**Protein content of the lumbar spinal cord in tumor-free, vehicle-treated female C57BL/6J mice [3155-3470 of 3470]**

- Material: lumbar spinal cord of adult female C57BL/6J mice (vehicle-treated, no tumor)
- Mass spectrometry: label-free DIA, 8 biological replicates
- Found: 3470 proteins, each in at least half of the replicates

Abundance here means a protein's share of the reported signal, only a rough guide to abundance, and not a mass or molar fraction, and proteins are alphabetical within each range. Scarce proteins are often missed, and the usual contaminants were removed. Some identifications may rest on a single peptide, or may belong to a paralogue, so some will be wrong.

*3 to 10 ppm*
- Abcf3
- Acap2
- Actn2
- Akt2
- Aldh16a1
- Alpl
- Ankh
- Anks1a
- Anxa4
- Arhgap35
- Arhgef12
- Arhgef17
- Asph
- Atf2
- Atg9a
- Atpaf2
- Baiap3
- Bcar1
- Becn1
- Bin2
- Bri3bp
- C2cd2l
- Cacna2d3
- Cacng2
- Cadm1
- Camlg
- Castor1
- Cbarp
- Cd2ap
- Cd5l
- Chil3
- Ciao1
- Cldn10
- Cntfr
- Cog3
- Col18a1
- Commd8
- Comtd1
- Cpsf1
- Csnk1a1
- Ctnnd1
- Cybc1
- Cyld
- Cyp2d26
- Daam1
- Dao
- Ddrgk1
- Dennd5a
- Dgkg
- Dhx36
- Dkc1
- Dmwd
- Dock7
- Dock9
- Drap1
- Drg1
- Edc3
- Eefsec
- Ehd2
- Eif4ebp1
- Enpp1
- Erc2
- Exoc5
- Exoc7
- Fadd
- Fam234b
- Fbxo21
- Fez1
- Fmr1
- Fn3k
- Fnbp1l
- Fry
- Fto
- Fundc1
- Gbf1
- Glmn
- Golt1b
- Gosr2
- Hace1
- Heatr5b
- Herc4
- Hhatl
- Hmbs
- Hsd17b7
- Htra1
- Inmt
- Itgav
- Jmy
- Katnal1
- Kcmf1
- Kcnc1
- Khk
- Kif16b/Stard9/Kif13a
- Lama2
- Lima1
- Lipe
- Lrba
- Lrrc8a
- Lrsam1
- Lsp1
- Lyrm4
- Lyrm7
- Mad1l1
- Maip1
- Mapk9
- Mast1
- Micu3
- Mindy2
- Mlycd
- Mobp
- Mon2
- Mrpl28
- Mrps17
- Mrps27
- Mrps5
- mt-Nd3
- Mtnd5
- Mtx1
- Mvb12b
- Myadm
- Myh4
- Naa11/Naa10
- Ncbp1
- Ndufaf8
- Neo1
- Ngp
- Nlgn4l
- Ntrk2
- Nup155
- Nxn
- Optn
- Osbpl10
- Osbpl11
- Osbpl8
- Oxt/Avp
- Parvb
- Pcsk1
- Phf5a
- Pi4k2a
- Pip4p2
- Pitpnm1
- Pkp4
- Plcb3
- Plcd4
- Plekha6
- Plpp3
- Plppr4
- Pnck
- Ppcdc
- Ppip5k1
- Ppp1r1c
- Ppp2r2c
- Ppp2r5a
- Ppp4r2
- Prcp
- Prrc1
- Pter
- Ptpmt1
- Q6PIU9 Uncharacterized protein FLJ45252 homolog
- Q9CWU4 UPF0690 protein C1orf52 homolog
- Rab27b
- Rapgef4
- Rhoc
- Rictor
- Rims1
- Ripor1
- Rnf157
- Rpl22l1
- Rwdd2a
- Sbspon
- Scn4b
- Sdhaf2
- Sec61b
- Sema7a
- Serpine2
- Sh3bgr
- Skic8
- Slc39a12
- Slc4a10
- Slc4a8
- Slc7a14
- Slc9a6
- Snrpb2
- Sntb2
- Snx16
- Snx32
- Spryd7
- Srprb
- Srxn1
- Stoml2
- Strn4
- Stx16
- Stx18
- Stx4
- Sugp2
- Thrap3
- Tle3
- Tle5
- Tm9sf3
- Tmx1
- Tnfaip8
- Tomm20
- Trappc11
- Trio
- Tsc1
- Tsc2
- Ttbk1
- Ttc3
- Tusc2
- Ube2f
- Ubl7
- Xpo5
- Yipf5
- Ylpm1
- Zc3h4
- Zdhhc17

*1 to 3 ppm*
- Aatk
- Abhd17b
- Abtb3
- Accs
- Adcy9
- Agtpbp1
- Asphd2
- Astn1
- Atad1
- Atg12
- Atp6ap1
- Bsdc1
- Btbd8
- Cdc42bpb
- Cdk18
- Chpt1
- Ckap4
- Coq10b
- Cpt1a
- Cttnbp2
- Cyb5d2
- Derl1
- Dlgap4
- Dnajc19
- Dock4
- Dolk
- Egfr
- Eif1a/Eif1ax
- Eif5b
- Epn3
- Erap1
- Exoc6b
- Fbxo44
- Flywch1
- Ftl1
- Gab2
- Git2
- H3c2
- Hax1
- Hemk2
- Hikeshi
- Hmgn2
- Ints3
- Ipo11
- Irf3
- Kcnd1
- Lpar1
- Lpcat4
- Luc7l
- Map4k4
- Meak7
- Mpp3
- Mrpl44
- Mrps2
- Mrps23
- Mtnd1
- Mxra7
- Nfyb
- Ngb
- Nrgn
- Numbl
- P2ry12
- Pank2
- Pdcl3
- Pelo
- Poglut1
- Psme4
- Ptcd3
- Rnf25
- Rpf2
- Rrp1
- Rsl1d1
- Sec62
- Sema4d
- Spcs2
- Tbc1d22a
- Tceal3
- Tgoln1/Tgoln2
- Tpbg
- Trpm3
- Txlna
- Ubr2
- Vcpkmt
- Vps37a
- Vti1a
- Zc3hc1

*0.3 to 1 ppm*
- Bltp2
- Bod1l
- Custos
- Echdc2
- Gprasp1
- Pde2a
- Pja2
- Pon2
- Saal1
- Sec61a1
- Sec61a2
- Sipa1l1
- Tfcp2
- Xdh